Protein content of granulosa cells from pig ovarian follicles (1 to 250 of 4257)

Granulosa cells line the ovarian follicle, support the oocyte and produce steroid hormones; most follicles never ovulate and degenerate through atresia, in which granulosa cells die by apoptosis. Cells were collected by puncturing 3–5 mm follicles on ovaries from gilts of about five months, taken at slaughter and classed by appearance as healthy, slightly atretic or atretic. This page averages granulosa cells across those follicle states.

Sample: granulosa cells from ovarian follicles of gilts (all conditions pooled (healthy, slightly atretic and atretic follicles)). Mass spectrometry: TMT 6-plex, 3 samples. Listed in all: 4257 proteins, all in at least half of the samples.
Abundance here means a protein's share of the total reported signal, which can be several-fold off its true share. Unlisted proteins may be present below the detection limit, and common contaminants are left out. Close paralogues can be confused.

1. MYH9 (Uncharacterized protein) — 0.69%
2. HSPA5 (78 kDa glucose-regulated protein) — 0.55%
3. VIM (Vimentin) — 0.55%
4. ACTB (Actin, cytoplasmic 1) — 0.49%
5. F1S9Q3 (Heat shock protein family A (Hsp70) member 8) — 0.49%
6. HNRNPM (Uncharacterized protein) — 0.49%
7. NUMA1 (Uncharacterized protein) — 0.47%
8. TUBB4B (Tubulin beta chain) — 0.45%
9. HSP90B1 (Endoplasmin) — 0.44%
10. TUBA1A (Tubulin alpha chain) — 0.43%
11. HSP90AA1 (Heat shock protein HSP 90-alpha) — 0.4%
12. HNRNPU (Uncharacterized protein) — 0.36%
13. MYH10 (Uncharacterized protein) — 0.35%
14. akr (Aldo-keto reductase) — 0.31%
15. LMNA (Prelamin-A/C) — 0.31%
16. grp-58 (Protein disulfide-isomerase) — 0.3%
17. PKM (Pyruvate kinase) — 0.29%
18. SYNE2 (Uncharacterized protein) — 0.29%
19. MACF1 (Uncharacterized protein) — 0.29%
20. EEF2 (Uncharacterized protein) — 0.29%
21. HIST1H2BD (Histone H2B) — 0.28%
22. ENO1 (Uncharacterized protein) — 0.28%
23. HSPD1 (Uncharacterized protein) — 0.28%
24. LMNB1 (Uncharacterized protein) — 0.27%
25. ATP5B (ATP synthase subunit beta) — 0.26%
26. CALR (Calreticulin) — 0.26%
27. ATP5F1A (ATP synthase F(1) complex subunit alpha, mitochondrial) — 0.25%
28. GLG1 (Uncharacterized protein) — 0.25%
29. TLN1 (Uncharacterized protein) — 0.24%
30. HSPA9 (Stress-70 protein, mitochondrial) — 0.23%
31. LOC100519984 (Nucleolin) — 0.23%
32. MYOF (Myoferlin) — 0.22%
33. GAPDH (Glyceraldehyde-3-phosphate dehydrogenase) — 0.22%
34. DHX9 (Uncharacterized protein) — 0.22%
35. NONO (Uncharacterized protein) — 0.22%
36. HNRNPA3 (Uncharacterized protein) — 0.22%
37. FN1 (Uncharacterized protein) — 0.22%
38. DDX17 (Uncharacterized protein) — 0.22%
39. CANX (Uncharacterized protein) — 0.22%
40. LOC100523938 (Structural maintenance of chromosomes protein) — 0.21%
41. EEF1A (Elongation factor 1-alpha) — 0.21%
42. HYOU1 (Uncharacterized protein) — 0.2%
43. HSP90AB1 (Uncharacterized protein) — 0.2%
44. SPTAN1 (Uncharacterized protein) — 0.19%
45. ATP1A1 (Sodium/potassium-transporting ATPase subunit alpha-1) — 0.19%
46. HNRNPA1 (Heterogeneous nuclear ribonucleoprotein A1) — 0.19%
47. TPR (Uncharacterized protein) — 0.19%
48. PGK1 (Phosphoglycerate kinase 1) — 0.19%
49. PN-1 (Nexin-1) — 0.19%
50. HADHA (Trifunctional enzyme subunit alpha, mitochondrial) — 0.19%
51. RRBP1 (Uncharacterized protein) — 0.18%
52. VCP (Transitional endoplasmic reticulum ATPase) — 0.18%
53. FSCN1 (Fascin) — 0.18%
54. CCT8 (Uncharacterized protein) — 0.18%
55. PARP1 (Poly [ADP-ribose] polymerase) — 0.18%
56. HSPA4 (Uncharacterized protein) — 0.17%
57. K7GQL8 (Uncharacterized protein) — 0.17%
58. HNRNPR (Uncharacterized protein) — 0.17%
59. CKAP4 (Uncharacterized protein) — 0.17%
60. CCT3 (T-complex protein 1 subunit gamma) — 0.17%
61. TOP2B (DNA topoisomerase 2) — 0.16%
62. POR (NADPH--cytochrome P450 reductase) — 0.16%
63. NUP210 (Uncharacterized protein) — 0.16%
64. RANBP2 (Uncharacterized protein) — 0.16%
65. NPM1 (Uncharacterized protein) — 0.16%
66. EPRS (Bifunctional glutamate/proline--tRNA ligase) — 0.15%
67. TF (Serotransferrin) — 0.15%
68. TGM2 (Uncharacterized protein) — 0.15%
69. HNRNPA2B1 (Uncharacterized protein) — 0.15%
70. F1S0A2 (Peptidyl-prolyl cis-trans isomerase) — 0.15%
71. HK1 (Uncharacterized protein) — 0.15%
72. TNPO1 (Uncharacterized protein) — 0.15%
73. SUN2 (Uncharacterized protein) — 0.15%
74. FDXR (NADPH:adrenodoxin oxidoreductase, mitochondrial) — 0.15%
75. TOP1 (Uncharacterized protein) — 0.15%
76. IDH2 (Isocitrate dehydrogenase [NADP], mitochondrial) — 0.15%
77. SMC3 (Uncharacterized protein) — 0.15%
78. APOA1 (Apolipoprotein A-I) — 0.15%
79. GANAB (Neutral alpha-glucosidase AB) — 0.14%
80. ANXA6 (Annexin) — 0.14%
81. PSAP (Saposin-B-Val) — 0.14%
82. RAD50 (Uncharacterized protein) — 0.14%
83. ATP2A2 (Sarcoplasmic/endoplasmic reticulum calcium ATPase 2) — 0.14%
84. HDLBP (Uncharacterized protein) — 0.14%
85. TPM3 (Tropomyosin 3) — 0.14%
86. C3 (Complement C3) — 0.14%
87. HNRNPH1 (Uncharacterized protein) — 0.14%
88. MDH2 (Malate dehydrogenase, mitochondrial) — 0.14%
89. PDIA4 (Protein disulfide-isomerase) — 0.14%
90. HBB (Hemoglobin subunit beta) — 0.14%
91. RTCB (RNA-splicing ligase RtcB homolog) — 0.14%
92. CCT7 (Uncharacterized protein) — 0.14%
93. MATR3 (Uncharacterized protein) — 0.14%
94. CCT2 (Chaperonin containing TCP1, subunit 2 (Beta)) — 0.13%
95. PRPF8 (Uncharacterized protein) — 0.13%
96. APOR (Apolipoprotein R) — 0.13%
97. TAGLN2 (Transgelin) — 0.13%
98. RPS3 (Small ribosomal subunit protein uS3) — 0.13%
99. RPN1 (Dolichyl-diphosphooligosaccharide--protein glycosyltransferase subunit 1) — 0.13%
100. KTN1 (Uncharacterized protein) — 0.13%
101. PPIA (Peptidyl-prolyl cis-trans isomerase A) — 0.13%
102. TUBB (Tubulin beta chain) — 0.13%
103. F1S7X1 (Calponin-homology (CH) domain-containing protein) — 0.13%
104. ITGB1 (Integrin beta-1) — 0.13%
105. COPA (Coatomer subunit alpha) — 0.13%
106. GSPT1 (Uncharacterized protein) — 0.13%
107. IMMT (MICOS complex subunit MIC60) — 0.13%
108. LMNB2 (Uncharacterized protein) — 0.13%
109. PLS3 (Uncharacterized protein) — 0.13%
110. KIF5B (Kinesin-like protein) — 0.13%
111. SMARCA5 (Uncharacterized protein) — 0.12%
112. IDH3A (Isocitrate dehydrogenase) — 0.12%
113. IQGAP1 (Uncharacterized protein) — 0.12%
114. CHD4 (Chromodomain-helicase-DNA-binding protein 4) — 0.12%
115. PABPC3 (Polyadenylate-binding protein) — 0.12%
116. SMC4 (Structural maintenance of chromosomes protein) — 0.12%
117. ILF3 (Uncharacterized protein) — 0.12%
118. HSPA1B/HSPA1A (Heat shock 70 kDa protein 1B) — 0.12%
119. VDAC2 (Non-selective voltage-gated ion channel VDAC2) — 0.12%
120. HSPB1 (Heat shock protein beta-1) — 0.12%
121. GTF2I (Uncharacterized protein) — 0.12%
122. HNRNPUL2 (Uncharacterized protein) — 0.12%
123. XPO5 (Uncharacterized protein) — 0.12%
124. F1SU03 (Uncharacterized protein) — 0.12%
125. TCP1 (Uncharacterized protein) — 0.12%
126. ANXA2 (Annexin A2) — 0.12%
127. LRPAP1 (Uncharacterized protein) — 0.12%
128. LOC102163415 (Chaperonin containing TCP1 subunit 6B) — 0.12%
129. EIF3A (Eukaryotic translation initiation factor 3 subunit A) — 0.12%
130. EIF4A1 (Eukaryotic translation initiation factor 4A isoform 1) — 0.11%
131. GOLGB1 (Uncharacterized protein) — 0.11%
132. EPHX2 (Bifunctional epoxide hydrolase 2) — 0.11%
133. CCAR2 (Uncharacterized protein) — 0.11%
134. RPS3A (40S ribosomal protein S3a) — 0.11%
135. SUGP2 (Uncharacterized protein) — 0.11%
136. CFL1 (Cofilin-1) — 0.11%
137. SNRNP200 (Uncharacterized protein) — 0.11%
138. CLTC (Clathrin heavy chain) — 0.11%
139. EFTUD2 (Uncharacterized protein) — 0.11%
140. ETFDH (Electron transfer flavoprotein-ubiquinone oxidoreductase, mitochondrial) — 0.11%
141. HNRNPL (Heteroous nuclear ribonucleoprotein L) — 0.11%
142. UBA52/UBC (Ubiquitin-ribosomal protein eL40 fusion protein) — 0.11%
143. SSB (Uncharacterized protein) — 0.11%
144. CLU (Clusterin) — 0.11%
145. PDS5A (Uncharacterized protein) — 0.11%
146. RUVBL2 (RuvB-like helicase) — 0.11%
147. CCT5 (Uncharacterized protein) — 0.11%
148. HSPA4L (Uncharacterized protein) — 0.11%
149. CTSD (Cathepsin D) — 0.11%
150. F1SBI9 (Kinesin-like protein KIF16B) — 0.11%
151. EIF4G2 (Uncharacterized protein) — 0.1%
152. FKBP4 (Uncharacterized protein) — 0.1%
153. CNN3 (Calponin) — 0.1%
154. PSMC6 (Uncharacterized protein) — 0.1%
155. KHSRP (Uncharacterized protein) — 0.1%
156. P4HA1 (Procollagen-proline 2-oxoglutarate-4-dioxygenase) — 0.1%
157. SND1 (Uncharacterized protein) — 0.1%
158. P62802 (Histone H4) — 0.1%
159. USP5 (Uncharacterized protein) — 0.1%
160. RAB1A (Ras-related protein Rab-1A) — 0.1%
161. MYBBP1A (Uncharacterized protein) — 0.1%
162. HSD17B1 (17-beta-hydroxysteroid dehydrogenase type 1) — 0.1%
163. SRRT (Uncharacterized protein) — 0.1%
164. NES (Uncharacterized protein) — 0.1%
165. TPI1 (Triosephosphate isomerase) — 0.1%
166. VTN (Vitronectin) — 0.1%
167. FKBP5 (Uncharacterized protein) — 0.1%
168. I3LLI8 (Uncharacterized protein) — 0.1%
169. DDX46 (Uncharacterized protein) — 0.1%
170. KPNB1 (Uncharacterized protein) — 0.099%
171. DPYSL2 (Uncharacterized protein) — 0.099%
172. SF3B1 (Uncharacterized protein) — 0.098%
173. ACO2 (Aconitate hydratase, mitochondrial) — 0.098%
174. ACTN4 (Uncharacterized protein) — 0.097%
175. ERLIN2 (Uncharacterized protein) — 0.096%
176. LOC100157539 (SWI/SNF related, matrix associated, actin dependent regulator of chromatin subfamily c member 2) — 0.096%
177. LAMC1 (Uncharacterized protein) — 0.096%
178. VDAC1 (Non-selective voltage-gated ion channel VDAC1) — 0.096%
179. PSMD2 (Uncharacterized protein) — 0.096%
180. FGB (Fibrinogen beta chain) — 0.095%
181. GCLC (Uncharacterized protein) — 0.095%
182. PRKCSH (Uncharacterized protein) — 0.095%
183. UBA1 (Uncharacterized protein) — 0.094%
184. GOT2 (Aspartate aminotransferase, mitochondrial) — 0.093%
185. F1S9Y8 (Uncharacterized protein) — 0.093%
186. LOC100517138 (Structural maintenance of chromosomes protein) — 0.092%
187. MCM3 (DNA helicase) — 0.092%
188. GLUD1 (Glutamate dehydrogenase 1, mitochondrial) — 0.092%
189. LOC102158263 (Fibrinogen alpha chain) — 0.091%
190. DDX1 (ATP-dependent RNA helicase) — 0.091%
191. LOC100627373 (Coronin) — 0.091%
192. FASN (Fatty acid synthase) — 0.091%
193. HADH (Hydroxyacyl-coenzyme A dehydrogenase, mitochondrial) — 0.091%
194. PLOD3 (Uncharacterized protein) — 0.091%
195. TUFM (Elongation factor Tu) — 0.09%
196. HUWE1 (Uncharacterized protein) — 0.09%
197. CBX3 (Uncharacterized protein) — 0.09%
198. pdi-p5 (Protein disulfide isomerase P5) — 0.089%
199. EPB41L2 (Uncharacterized protein) — 0.089%
200. SUCLG2 (Succinate--CoA ligase [GDP-forming] subunit beta, mitochondrial) — 0.088%
201. ACAT1 (Uncharacterized protein) — 0.088%
202. EEF1G (Elongation factor 1-gamma) — 0.087%
203. DST (Uncharacterized protein) — 0.087%
204. IGF2R (Uncharacterized protein) — 0.087%
205. HSD17B4 (Peroxisomal multifunctional enzyme type 2) — 0.087%
206. FST (Follistatin) — 0.087%
207. SART3 (Uncharacterized protein) — 0.087%
208. ITGAV (Uncharacterized protein) — 0.086%
209. HNRNPK (Uncharacterized protein) — 0.086%
210. RCC2 (Uncharacterized protein) — 0.086%
211. MSN (Moesin) — 0.086%
212. RPS8 (40S ribosomal protein S8) — 0.085%
213. GC (Uncharacterized protein) — 0.085%
214. CAND1 (Uncharacterized protein) — 0.085%
215. IQGAP2 (Uncharacterized protein) — 0.085%
216. RPL27A (60S ribosomal protein L27a) — 0.085%
217. RHOA (Uncharacterized protein) — 0.084%
218. MSH6 (Uncharacterized protein) — 0.084%
219. MAN2A1 (Alpha-mannosidase) — 0.084%
220. PRPF40A (Uncharacterized protein) — 0.084%
221. TXN (Thioredoxin) — 0.083%
222. HNRNPC (Uncharacterized protein) — 0.083%
223. PNN (Uncharacterized protein) — 0.083%
224. RPN2 (Dolichyl-diphosphooligosaccharide--protein glycosyltransferase subunit 2) — 0.083%
225. LAMB2 (Uncharacterized protein) — 0.083%
226. HMOX1 (Heme oxygenase 1) — 0.082%
227. EZR (Uncharacterized protein) — 0.082%
228. I3LIA3 (Uncharacterized protein) — 0.082%
229. COPB2 (Uncharacterized protein) — 0.082%
230. LRPPRC (Uncharacterized protein) — 0.082%
231. NNT (Uncharacterized protein) — 0.081%
232. MANF (Mesencephalic astrocyte-derived neurotrophic factor) — 0.081%
233. PSMC1 (Uncharacterized protein) — 0.081%
234. HSDL2 (Uncharacterized protein) — 0.08%
235. PSPC1 (Uncharacterized protein) — 0.08%
236. PRDX1 (Uncharacterized protein) — 0.08%
237. G6PD (Glucose-6-phosphate 1-dehydrogenase) — 0.08%
238. PSMC5 (26S proteasome regulatory subunit 8) — 0.079%
239. MCM4 (Uncharacterized protein) — 0.079%
240. F1SGJ3 (Uncharacterized protein) — 0.079%
241. RAB18 (Uncharacterized protein) — 0.079%
242. F1SA35 (Heterogeneous nuclear ribonucleoproteins A2/B1) — 0.079%
243. HCFC1 (Uncharacterized protein) — 0.079%
244. I3LHY0 (Uncharacterized protein) — 0.079%
245. OGDH (Uncharacterized protein) — 0.079%
246. HADHB (Uncharacterized protein) — 0.078%
247. FAM120A (Uncharacterized protein) — 0.078%
248. CCT4 (T-complex protein 1 subunit delta) — 0.077%
249. MYO1E (Uncharacterized protein) — 0.077%
250. SYNCRIP (Uncharacterized protein) — 0.077%

Cytoskeletal and chaperone proteins lead the list, including non-muscle myosin IIA, vimentin, actin, tubulins, and the ER chaperones HSPA5, endoplasmin and calreticulin, along with abundant nuclear proteins such as lamins and hnRNPs. Very large proteins such as SYNE2 and MACF1 may rank higher than their molar amount warrants, because they yield many peptides.